KH domain-containing protein At2g38610 (At2g38610), Arabidopsis thaliana

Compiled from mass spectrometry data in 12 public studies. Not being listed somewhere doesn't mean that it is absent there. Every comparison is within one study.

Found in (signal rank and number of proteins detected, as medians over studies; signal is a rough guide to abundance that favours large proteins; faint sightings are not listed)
cultured cells	#1800 of 3500 (1 study)
whole plant	#3400 of 8500 (2 studies, 2400 to 4500)
seedling	#3200 of 5700 (4 studies, 2400 to 4100)
shoot	#3600 of 6100 (2 studies, 3600 to 3700)
cell suspension culture	#3300 of 4800 (1 study)
seed	#4700 of 7800 (1 study)

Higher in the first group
seedlings of Arabidopsis thaliana Col-0 | 150 mM NaCl for 2 days vs untreated, in Col-0 | 2× (n=3)
Arabidopsis thaliana cell suspension cultures | light-grown vs dark-grown | 1.5× (n=4)

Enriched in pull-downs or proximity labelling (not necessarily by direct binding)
oligo(dT) RNA interactome capture pull-downs from leaves of mature Arabidopsis thaliana Col-0 plants | UV crosslinked vs non-crosslinked oligo(dT) capture | 2.2× (n=4)

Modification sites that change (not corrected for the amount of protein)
S256 phosphorylation (Q9ZVI3): Arabidopsis thaliana suspension cell cultures | phosphite vs phosphate-starved | 7.9× higher (n=3)
S83 phosphorylation (Q9ZVI3): Arabidopsis thaliana suspension cell cultures | phosphite vs phosphate-starved | 7.1× higher (n=3)